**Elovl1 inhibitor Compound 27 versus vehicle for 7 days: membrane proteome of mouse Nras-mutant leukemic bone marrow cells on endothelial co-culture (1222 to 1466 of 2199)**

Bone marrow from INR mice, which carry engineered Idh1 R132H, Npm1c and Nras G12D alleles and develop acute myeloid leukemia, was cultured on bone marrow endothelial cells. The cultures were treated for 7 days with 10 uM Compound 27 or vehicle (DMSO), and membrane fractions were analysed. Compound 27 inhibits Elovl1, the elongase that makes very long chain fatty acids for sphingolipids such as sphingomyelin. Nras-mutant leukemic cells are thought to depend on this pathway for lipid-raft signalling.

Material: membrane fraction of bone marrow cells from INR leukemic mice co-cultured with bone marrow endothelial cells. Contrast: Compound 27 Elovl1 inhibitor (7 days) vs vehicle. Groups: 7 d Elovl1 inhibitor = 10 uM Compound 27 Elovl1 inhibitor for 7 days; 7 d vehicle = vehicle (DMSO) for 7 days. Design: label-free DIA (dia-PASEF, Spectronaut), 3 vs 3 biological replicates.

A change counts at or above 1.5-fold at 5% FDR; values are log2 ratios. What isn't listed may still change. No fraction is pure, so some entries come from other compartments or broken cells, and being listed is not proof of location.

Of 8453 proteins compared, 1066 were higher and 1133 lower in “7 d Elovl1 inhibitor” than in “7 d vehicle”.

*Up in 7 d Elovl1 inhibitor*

| gene | protein id | description | log2 ratio | consistent replicates |
| --- | --- | --- | --- | --- |
| Poglut1 | Q8BYB9 | Protein O-glucosyltransferase 1 | +0.9 | 3/3 |
| Adgrl2 | Q8JZZ7 | Adhesion G protein-coupled receptor L2 | +0.9 | 3/3 |
| Slc25a11 | Q9CR62 | Mitochondrial 2-oxoglutarate/malate carrier protein | +0.9 | 3/3 |
| Eogt | Q8BYW9 | EGF domain-specific O-linked N-acetylglucosamine transferase | +0.9 | 3/3 |
| Znfx1 | Q8R151 | NFX1-type zinc finger-containing protein 1 | +0.9 | 3/3 |
| Comtd1 | Q8BIG7 | Catechol O-methyltransferase domain-containing protein 1 | +0.9 | 3/3 |
| Ugcg | O88693 | Ceramide glucosyltransferase | +0.9 | 3/3 |
| Tnfaip2 | Q61333 | Tumor necrosis factor alpha-induced protein 2 | +0.9 | 3/3 |
| Sh3bp2 | Q06649 | SH3 domain-binding protein 2 | +0.9 | 3/3 |
| Lrig1 | P70193 | Leucine-rich repeats and immunoglobulin-like domains protein 1 | +0.9 | 3/3 |
| Ubl5 | Q9EPV8 | Ubiquitin-like protein 5 | +0.9 | 3/3 |
| Tmem135 | Q9CYV5 | Transmembrane protein 135 | +0.9 | 3/3 |
| Tmem168 | Q91VX9 | Transmembrane protein 168 | +0.9 | 3/3 |
| Bmpr2 | O35607 | Bone morphogenetic protein receptor type-2 | +0.9 | 3/3 |
| Otulinl | Q3TVP5 | Inactive ubiquitin thioesterase OTULINL | +0.9 | 3/3 |
| Adam10 | O35598 | Disintegrin and metalloproteinase domain-containing protein 10 | +0.9 | 3/3 |
| Itga7 | Q61738 | Integrin alpha-7 | +0.9 | 3/3 |
| Gm12250 | Q0GUM3 | Interferon-gamma-inducible GTPase 10 | +0.9 | 3/3 |
| Kcnn4 | O89109 | Intermediate conductance calcium-activated potassium channel protein 4 | +0.9 | 3/3 |
| Pik3r5 | Q5SW28 | Phosphoinositide 3-kinase regulatory subunit 5 | +0.9 | 3/3 |
| Pigc | Q9CXR4 | Phosphatidylinositol N-acetylglucosaminyltransferase subunit C | +0.9 | 3/3 |
| Tnfsf12 | O54907 | Tumor necrosis factor ligand superfamily member 12 | +0.8 | 3/3 |
| Csgalnact1 | Q8BJQ9 | Chondroitin sulfate N-acetylgalactosaminyltransferase 1 | +0.8 | 3/3 |
| Entpd7 | Q3TCT4 | Ectonucleoside triphosphate diphosphohydrolase 7 | +0.8 | 3/3 |
| Cerk | Q8K4Q7 | Ceramide kinase | +0.8 | 3/3 |
| Fmnl3 | Q6ZPF4 | Formin-like protein 3 | +0.8 | 3/3 |
| Lrrc32 | G3XA59 | Transforming growth factor beta activator LRRC32 | +0.8 | 3/3 |
| Ptgir | P43252 | Prostacyclin receptor | +0.8 | 3/3 |
| Tmem176a | Q9DCS1 | Transmembrane protein 176A | +0.8 | 3/3 |
| Pcbp3 | P57722 | Poly(rC)-binding protein 3 | +0.8 | 3/3 |
| Snx17 | Q8BVL3 | Sorting nexin-17 | +0.8 | 3/3 |
| Niban1 | Q3UW53 | Protein Niban 1 | +0.8 | 3/3 |
| Podxl | Q9R0M4 | Podocalyxin | +0.8 | 3/3 |
| St8sia4 | Q64692 | CMP-N-acetylneuraminate-poly-alpha-2,8-sialyltransferase | +0.8 | 3/3 |
| Abce1 | P61222 | ATP-binding cassette sub-family E member 1 | +0.8 | 3/3 |
| Dbn1 | Q9QXS6 | Drebrin | +0.8 | 3/3 |
| Pigl | Q5SX19 | N-acetylglucosaminyl-phosphatidylinositol de-N-acetylase | +0.8 | 3/3 |
| Csrp1 | P97315 | Cysteine and glycine-rich protein 1 | +0.8 | 3/3 |
| Oas2 | E9Q9A9 | 2'-5'-oligoadenylate synthase 2 | +0.8 | 3/3 |
| Fas | P25446 | Tumor necrosis factor receptor superfamily member 6 | +0.8 | 3/3 |
| Stim2 | P83093 | Stromal interaction molecule 2 | +0.8 | 3/3 |
| Tmem88 | Q9D0N8 | Transmembrane protein 88 | +0.8 | 3/3 |
| Slc15a4 | Q91W98 | Solute carrier family 15 member 4 | +0.8 | 3/3 |
| Vps26a | P40336 | Vacuolar protein sorting-associated protein 26A | +0.8 | 3/3 |
| Rpl7 | P14148 | Large ribosomal subunit protein uL30 | +0.8 | 3/3 |
| Prrc2b | Q7TPM1 | Protein PRRC2B | +0.8 | 3/3 |
| Mmp14 | P53690 | Matrix metalloproteinase-14 | +0.8 | 3/3 |
| Zdhhc9 | P59268 | Palmitoyltransferase ZDHHC9 | +0.8 | 3/3 |
| Degs1 | O09005 | Sphingolipid delta(4)-desaturase DES1 | +0.8 | 3/3 |
| Parp14 | Q2EMV9 | Protein mono-ADP-ribosyltransferase PARP14 | +0.8 | 3/3 |
| Oas1a | P11928 | 2'-5'-oligoadenylate synthase 1A | +0.8 | 3/3 |
| Slc16a10 | Q3U9N9 | Monocarboxylate transporter 10 | +0.8 | 3/3 |
| Mtch2 | Q791V5 | Mitochondrial carrier homolog 2 | +0.8 | 3/3 |
| Wdr37 | Q8CBE3 | WD repeat-containing protein 37 | +0.8 | 3/3 |
| Olfml2a | Q8BHP7 | Olfactomedin-like protein 2A | +0.8 | 3/3 |
| Actb | P60710 | Actin, cytoplasmic 1 | +0.8 | 3/3 |
| Cry1 | P97784 | Cryptochrome-1 | +0.8 | 3/3 |
| Smim20 | D3Z7Q2 | Small integral membrane protein 20 | +0.8 | 3/3 |
| Rad18 | Q9QXK2 | E3 ubiquitin-protein ligase RAD18 | +0.8 | 3/3 |
| Ctsl | P06797 | Procathepsin L | +0.8 | 3/3 |
| Afap1 | Q80YS6 | Actin filament-associated protein 1 | +0.8 | 3/3 |
| Actr10 | Q9QZB7 | Actin-related protein 10 | +0.8 | 3/3 |
| Mdm4 | O35618 | Protein Mdm4 | +0.8 | 3/3 |
| Ttc39b | Q8BYY4 | Tetratricopeptide repeat protein 39B | +0.8 | 3/3 |
| Atp6v1a | P50516 | V-type proton ATPase catalytic subunit A | +0.8 | 3/3 |
| Oasl2 | Q9Z2F2 | 2'-5'-oligoadenylate synthase-like protein 2 | +0.8 | 3/3 |
| Itgb1 | P09055 | Integrin beta-1 | +0.8 | 3/3 |
| Ehd2 | Q8BH64 | EH domain-containing protein 2 | +0.8 | 3/3 |
| Ecsit | Q9QZH6 | Evolutionarily conserved signaling intermediate in Toll pathway, mitochondrial | +0.8 | 3/3 |
| C9orf72 | Q6DFW0 | Guanine nucleotide exchange factor C9orf72 homolog | +0.8 | 3/3 |
| Pon3 | Q62087 | Serum paraoxonase/lactonase 3 | +0.8 | 3/3 |
| Csf1r | P09581 | Macrophage colony-stimulating factor 1 receptor | +0.8 | 3/3 |
| Cd28 | P31041 | T-cell-specific surface glycoprotein CD28 | +0.8 | 3/3 |
| Shisa5 | Q9D7I0 | Protein shisa-5 | +0.8 | 3/3 |
| Rufy1 | Q8BIJ7 | RUN and FYVE domain-containing protein 1 | +0.8 | 3/3 |
| Zdhhc21 | Q9D270 | Palmitoyltransferase ZDHHC21 | +0.8 | 3/3 |
| Pik3c3 | Q6PF93 | Phosphatidylinositol 3-kinase catalytic subunit type 3 | +0.8 | 3/3 |
| Rmdn2 | Q8BSE0 | Regulator of microtubule dynamics protein 2 | +0.8 | 3/3 |
| Cda | P56389 | Cytidine deaminase | +0.8 | 3/3 |
| Serac1 | Q3U213 | Protein SERAC1 | +0.8 | 3/3 |
| Cd276 | Q8VE98 | CD276 antigen | +0.8 | 3/3 |
| Scd2 | P13011 | Stearoyl-CoA desaturase 2 | +0.8 | 3/3 |
| Adgre1 | Q61549 | Adhesion G protein-coupled receptor E1 | +0.8 | 3/3 |
| Tspan9 | Q8BJU2 | Tetraspanin-9 | +0.8 | 3/3 |
| Csf2rb2 | P26954 | Interleukin-3 receptor class 2 subunit beta | +0.8 | 3/3 |
| Sema3a | O08665 | Semaphorin-3A | +0.8 | 3/3 |
| Ctnnd1 | P30999 | Catenin delta-1 | +0.8 | 3/3 |
| Lrp12 | Q8BUJ9 | Low-density lipoprotein receptor-related protein 12 | +0.8 | 3/3 |
| Kics2 | Q6P1I3 | KICSTOR subunit 2 | +0.8 | 3/3 |
| Dennd6a | Q8BH65 | Protein DENND6A | +0.8 | 3/3 |
| Slc6a6 | O35316 | Sodium- and chloride-dependent taurine transporter | +0.8 | 3/3 |
| Serinc1 | Q9QZI8 | Serine incorporator 1 | +0.8 | 3/3 |
| Tnfrsf23 | Q9ER63 | Tumor necrosis factor receptor superfamily member 23 | +0.8 | 3/3 |
| Flrt2 | Q8BLU0 | Leucine-rich repeat transmembrane protein FLRT2 | +0.8 | 3/3 |
| Tmem214 | Q8BM55 | Transmembrane protein 214 | +0.8 | 3/3 |
| Pde8a | O88502 | High affinity cAMP-specific and IBMX-insensitive 3',5'-cyclic phosphodiesterase 8A | +0.8 | 3/3 |
| Tnk2 | O54967 | Activated CDC42 kinase 1 | +0.8 | 3/3 |
| Rogdi | Q3TDK6 | Protein rogdi homolog | +0.8 | 3/3 |
| Rnf19b | A2A7Q9 | E3 ubiquitin-protein ligase RNF19B | +0.8 | 3/3 |
| Rdh14 | Q9ERI6 | Retinol dehydrogenase 14 | +0.8 | 3/3 |
| Pex7 | P97865 | Peroxisomal targeting signal 2 receptor | +0.8 | 3/3 |
| Efhd2 | Q9D8Y0 | EF-hand domain-containing protein D2 | +0.8 | 3/3 |
| Rufy3 | Q9D394 | Protein RUFY3 | +0.8 | 3/3 |
| Vangl1 | Q80Z96 | Vang-like protein 1 | +0.8 | 3/3 |
| Rgl1 | Q60695 | Ral guanine nucleotide dissociation stimulator-like 1 | +0.8 | 3/3 |
| Pmf1 | Q9CPV5 | Polyamine-modulated factor 1 | +0.8 | 3/3 |
| Cct4 | P80315 | T-complex protein 1 subunit delta | +0.8 | 3/3 |
| Fitm2 | P59266 | Acyl-coenzyme A diphosphatase FITM2 | +0.8 | 3/3 |
| Oma1 | Q9D8H7 | Metalloendopeptidase OMA1, mitochondrial | +0.8 | 3/3 |
| Slc30a1 | Q60738 | Proton-coupled zinc antiporter SLC30A1 | +0.8 | 3/3 |
| Antkmt | Q501J2 | Adenine nucleotide translocase lysine N-methyltransferase | +0.8 | 3/3 |
| Card11 | Q8CIS0 | Caspase recruitment domain-containing protein 11 | +0.8 | 3/3 |
| Tspo | P50637 | Translocator protein | +0.8 | 3/3 |
| Pld4 | Q8BG07 | 5'-3' exonuclease PLD4 | +0.8 | 3/3 |
| Dhrs3 | O88876 | Short-chain dehydrogenase/reductase 3 | +0.8 | 3/3 |
| Pex12 | Q8VC48 | Peroxisome assembly protein 12 | +0.8 | 3/3 |
| Lamp2 | P17047 | Lysosome-associated membrane glycoprotein 2 | +0.8 | 3/3 |
| R3hcc1l | Q8BJM3 | Coiled-coil domain-containing protein R3HCC1L | +0.8 | 3/3 |
| Map7d1 | A2AJI0 | MAP7 domain-containing protein 1 | +0.8 | 3/3 |
| Gpr89 | Q8BS95 | Golgi pH regulator | +0.8 | 3/3 |
| Faf2 | Q3TDN2 | FAS-associated factor 2 | +0.8 | 3/3 |
| Rab13 | Q9DD03 | Ras-related protein Rab-13 | +0.8 | 3/3 |
| Rplp0 | P14869 | Large ribosomal subunit protein uL10 | +0.8 | 3/3 |

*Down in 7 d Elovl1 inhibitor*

| gene | accession | protein | log2 ratio | consistent replicates |
| --- | --- | --- | --- | --- |
| Cdh13 | Q9WTR5 | Cadherin-13 | -0.9 | 3/3 |
| Cat | P24270 | Catalase | -0.9 | 3/3 |
| Sfmbt1 | Q9JMD1 | Scm-like with four MBT domains protein 1 | -0.9 | 3/3 |
| Tubb4a | Q9D6F9 | Tubulin beta-4A chain | -0.9 | 3/3 |
| Q3TQI7 | Q3TQI7 | Splicing factor C9orf78 homolog | -0.9 | 3/3 |
| Bckdha | P50136 | 2-oxoisovalerate dehydrogenase subunit alpha, mitochondrial | -0.9 | 3/3 |
| Wdr70 | Q3TWF6 | WD repeat-containing protein 70 | -0.9 | 3/3 |
| Mcrs1 | Q99L90 | Microspherule protein 1 | -0.9 | 3/3 |
| Atpaf2 | Q91YY4 | ATP synthase mitochondrial F1 complex assembly factor 2 | -0.9 | 3/3 |
| Cops6 | O88545 | COP9 signalosome complex subunit 6 | -0.9 | 3/3 |
| Rgs10 | Q9CQE5 | Regulator of G-protein signaling 10 | -0.9 | 3/3 |
| Ranbp2 | Q9ERU9 | E3 SUMO-protein ligase RanBP2 | -0.9 | 3/3 |
| Dars2 | Q8BIP0 | Aspartate--tRNA ligase, mitochondrial | -0.9 | 3/3 |
| Tsfm | Q9CZR8 | Elongation factor Ts, mitochondrial | -0.9 | 3/3 |
| Ube2m | P61082 | NEDD8-conjugating enzyme Ubc12 | -0.9 | 3/3 |
| Sun2 | Q8BJS4 | SUN domain-containing protein 2 | -0.9 | 3/3 |
| F10 | O88947 | Coagulation factor X | -0.9 | 3/3 |
| Ttk | P35761 | Dual specificity protein kinase TTK | -0.9 | 3/3 |
| Sh3bp5 | Q9Z131 | SH3 domain-binding protein 5 | -0.9 | 3/3 |
| Selenom | Q8VHC3 | Selenoprotein M | -0.9 | 3/3 |
| Abcd2 | Q61285 | ATP-binding cassette sub-family D member 2 | -0.9 | 3/3 |
| Rala | P63321 | Ras-related protein Ral-A | -0.9 | 3/3 |
| Pdcd11 | Q6NS46 | Protein RRP5 homolog | -0.9 | 3/3 |
| Chd8 | Q09XV5 | Chromodomain-helicase-DNA-binding protein 8 | -0.9 | 3/3 |
| Zpr1 | Q62384 | Zinc finger protein ZPR1 | -0.9 | 3/3 |
| Mau2 | Q9D2X5 | MAU2 chromatid cohesion factor homolog | -0.9 | 3/3 |
| Traf3ip3 | Q8C0G2 | TRAF3-interacting JNK-activating modulator | -0.9 | 3/3 |
| Mettl14 | Q3UIK4 | N(6)-adenosine-methyltransferase non-catalytic subunit METTL14 | -0.9 | 3/3 |
| Mcm2 | P97310 | DNA replication licensing factor MCM2 | -0.9 | 3/3 |
| Rffl | Q6ZQM0 | E3 ubiquitin-protein ligase rififylin | -0.9 | 3/3 |
| Gm2a | Q60648 | Ganglioside GM2 activator | -0.9 | 3/3 |
| Mcm3ap | Q9WUU9 | Germinal-center associated nuclear protein | -0.9 | 3/3 |
| Ubox5 | Q925F4 | RING finger protein 37 | -0.9 | 3/3 |
| Rab27a | Q9ERI2 | Ras-related protein Rab-27A | -0.9 | 3/3 |
| Asf1b | Q9DAP7 | Histone chaperone ASF1B | -0.9 | 3/3 |
| Rasgrp2 | Q9QUG9 | RAS guanyl-releasing protein 2 | -0.9 | 3/3 |
| Chaf1b | Q9D0N7 | Chromatin assembly factor 1 subunit B | -0.9 | 3/3 |
| Vapb | Q9QY76 | Vesicle-associated membrane protein-associated protein B | -0.9 | 3/3 |
| Ubp1 | Q811S7 | Upstream-binding protein 1 | -0.9 | 3/3 |
| Mlh1 | Q9JK91 | DNA mismatch repair protein Mlh1 | -0.9 | 3/3 |
| Jmjd6 | Q9ERI5 | Bifunctional arginine demethylase and lysyl-hydroxylase JMJD6 | -0.9 | 3/3 |
| Kdm3b | Q6ZPY7 | Lysine-specific demethylase 3B | -0.9 | 3/3 |
| Pold2 | O35654 | DNA polymerase delta subunit 2 | -0.9 | 3/3 |
| Ptbp3 | Q8BHD7 | Polypyrimidine tract-binding protein 3 | -0.9 | 3/3 |
| Uqcrc1 | Q9CZ13 | Cytochrome b-c1 complex subunit 1, mitochondrial | -0.9 | 3/3 |
| Clybl | Q8R4N0 | Citramalyl-CoA lyase, mitochondrial | -0.9 | 3/3 |
| C1rl | Q3UZ09 | Complement C1r subcomponent-like protein | -0.9 | 3/3 |
| Aldh2 | P47738 | Aldehyde dehydrogenase, mitochondrial | -0.9 | 3/3 |
| Kdm5a | Q3UXZ9 | Lysine-specific demethylase 5A | -0.9 | 3/3 |
| Pou2f1 | P25425 | POU domain, class 2, transcription factor 1 | -0.9 | 3/3 |
| Rfc1 | P35601 | Replication factor C subunit 1 | -0.9 | 3/3 |
| Rbm33 | Q9CXK9 | RNA-binding protein 33 | -0.9 | 3/3 |
| Rsl1d1 | Q8BVY0 | Ribosomal L1 domain-containing protein 1 | -0.9 | 3/3 |
| Prdm1 | Q60636 | PR domain zinc finger protein 1 | -0.9 | 3/3 |
| Eif2d | Q61211 | Eukaryotic translation initiation factor 2D | -0.9 | 3/3 |
| Gbp5 | Q8CFB4 | Guanylate-binding protein 5 | -0.9 | 3/3 |
| Erh | P84089 | Enhancer of rudimentary homolog | -0.9 | 3/3 |
| Gfm1 | Q8K0D5 | Elongation factor G, mitochondrial | -0.9 | 3/3 |
| Tlk1 | Q8C0V0 | Serine/threonine-protein kinase tousled-like 1 | -0.9 | 3/3 |
| Nit2 | Q9JHW2 | Omega-amidase NIT2 | -0.9 | 3/3 |
| Hsp90b1 | P08113 | Endoplasmin | -0.9 | 3/3 |
| Smad1 | P70340 | Mothers against decapentaplegic homolog 1 | -0.9 | 3/3 |
| Miga1 | Q4QQM5 | Mitoguardin 1 | -0.9 | 3/3 |
| Tiam1 | Q60610 | Rho guanine nucleotide exchange factor TIAM1 | -0.9 | 3/3 |
| Nadk2 | Q8C5H8 | NAD kinase 2, mitochondrial | -0.9 | 3/3 |
| Stk26 | Q99JT2 | Serine/threonine-protein kinase 26 | -0.9 | 3/3 |
| Phrf1 | A6H619 | PHD and RING finger domain-containing protein 1 | -0.9 | 3/3 |
| Asf1a | Q9CQE6 | Histone chaperone ASF1A | -0.9 | 3/3 |
| Idh3a | Q9D6R2 | Isocitrate dehydrogenase [NAD] subunit alpha, mitochondrial | -0.9 | 3/3 |
| Znf654 | Q9DAU9 | Zinc finger protein 654 | -0.9 | 3/3 |
| Khsrp | Q3U0V1 | Far upstream element-binding protein 2 | -0.9 | 3/3 |
| Mbtd1 | Q6P5G3 | MBT domain-containing protein 1 | -0.9 | 3/3 |
| Cuta | Q9CQ89 | Protein CutA | -0.9 | 3/3 |
| Wdr33 | Q8K4P0 | pre-mRNA 3' end processing protein WDR33 | -0.9 | 3/3 |
| Rrp1b | Q91YK2 | Ribosomal RNA processing protein 1 homolog B | -0.9 | 3/3 |
| Mettl26 | Q9DCS2 | Methyltransferase-like 26 | -0.9 | 3/3 |
| Cnn2 | Q08093 | Calponin-2 | -0.9 | 3/3 |
| Il18 | P70380 | Interleukin-18 | -0.9 | 3/3 |
| Tars3 | Q8BLY2 | Threonine--tRNA ligase 2, cytoplasmic | -0.9 | 3/3 |
| Aasdhppt | Q9CQF6 | L-aminoadipate-semialdehyde dehydrogenase-phosphopantetheinyl transferase | -0.9 | 3/3 |
| Senp3 | Q9EP97 | Sentrin-specific protease 3 | -0.9 | 3/3 |
| Bag4 | Q8CI61 | BAG family molecular chaperone regulator 4 | -0.8 | 3/3 |
| Hnrnpk | P61979 | Heterogeneous nuclear ribonucleoprotein K | -0.8 | 3/3 |
| Scmh1 | Q8K214 | Polycomb protein SCMH1 | -0.8 | 3/3 |
| Frg1 | P97376 | Protein FRG1 | -0.8 | 3/3 |
| Poldip2 | Q91VA6 | Polymerase delta-interacting protein 2 | -0.8 | 3/3 |
| Celf2 | Q9Z0H4 | CUGBP Elav-like family member 2 | -0.8 | 3/3 |
| Rbl1 | Q64701 | Retinoblastoma-like protein 1 | -0.8 | 3/3 |
| Virma | A2AIV2 | Protein virilizer homolog | -0.8 | 3/3 |
| Nip7 | Q9CXK8 | 60S ribosome subunit biogenesis protein NIP7 homolog | -0.8 | 3/3 |
| Gorasp1 | Q91X51 | Golgi reassembly-stacking protein 1 | -0.8 | 3/3 |
| Ppfia3 | P60469 | Liprin-alpha-3 | -0.8 | 3/3 |
| Hip1r | Q9JKY5 | Huntingtin-interacting protein 1-related protein | -0.8 | 3/3 |
| Nipbl | Q6KCD5 | Nipped-B-like protein | -0.8 | 3/3 |
| Cip2a | Q8BWY9 | Protein CIP2A | -0.8 | 3/3 |
| Rrm1 | P07742 | Ribonucleoside-diphosphate reductase large subunit | -0.8 | 3/3 |
| Ppm1m | Q8BU27 | Protein phosphatase 1M | -0.8 | 3/3 |
| Ccdc167 | Q9D162 | Coiled-coil domain-containing protein 167 | -0.8 | 3/3 |
| Selenoo | Q9DBC0 | Protein adenylyltransferase SelO, mitochondrial | -0.8 | 3/3 |
| Lrp8 | Q924X6 | Low-density lipoprotein receptor-related protein 8 | -0.8 | 3/3 |
| Anln | Q8K298 | Anillin | -0.8 | 3/3 |
| Riox1 | Q9JJF3 | Ribosomal oxygenase 1 | -0.8 | 3/3 |
| Arhgap15 | Q811M1 | Rho GTPase-activating protein 15 | -0.8 | 3/3 |
| Ubqln2 | Q9QZM0 | Ubiquilin-2 | -0.8 | 3/3 |
| Cox4i2 | Q91W29 | Cytochrome c oxidase subunit 4 isoform 2, mitochondrial | -0.8 | 3/3 |
| Cmtm7 | Q9ESD6 | CKLF-like MARVEL transmembrane domain-containing protein 7 | -0.8 | 3/3 |
| Zmym2 | Q9CU65 | Zinc finger MYM-type protein 2 | -0.8 | 3/3 |
| Znf638 | Q61464 | Zinc finger protein 638 | -0.8 | 3/3 |
| Otud5 | Q3U2S4 | OTU domain-containing protein 5 | -0.8 | 3/3 |
| Poc1a | Q8JZX3 | POC1 centriolar protein homolog A | -0.8 | 3/3 |
| Cd244 | Q07763 | Natural killer cell receptor 2B4 | -0.8 | 3/3 |
| Pdrg1 | P59048 | p53 and DNA damage-regulated protein 1 | -0.8 | 3/3 |
| Cpsf1 | Q9EPU4 | Cleavage and polyadenylation specificity factor subunit 1 | -0.8 | 3/3 |
| Nr2c2 | P49117 | Nuclear receptor subfamily 2 group C member 2 | -0.8 | 3/3 |
| Ppa1 | Q9D819 | Inorganic pyrophosphatase | -0.8 | 3/3 |
| Nsun6 | Q7TS68 | tRNA (cytosine(72)-C(5))-methyltransferase NSUN6 | -0.8 | 3/3 |
| Tmem39a | Q9CYC3 | Transmembrane protein 39A | -0.8 | 3/3 |
| Mgme1 | Q9CXC3 | Mitochondrial genome maintenance exonuclease 1 | -0.8 | 3/3 |
| Pde3b | Q61409 | cGMP-inhibited 3',5'-cyclic phosphodiesterase 3B | -0.8 | 3/3 |
| Ndufaf3 | Q9JKL4 | NADH dehydrogenase [ubiquinone] 1 alpha subcomplex assembly factor 3 | -0.8 | 3/3 |
| Prkaca | P05132 | cAMP-dependent protein kinase catalytic subunit alpha | -0.8 | 3/3 |
| Raly | Q64012 | RNA-binding protein Raly | -0.8 | 3/3 |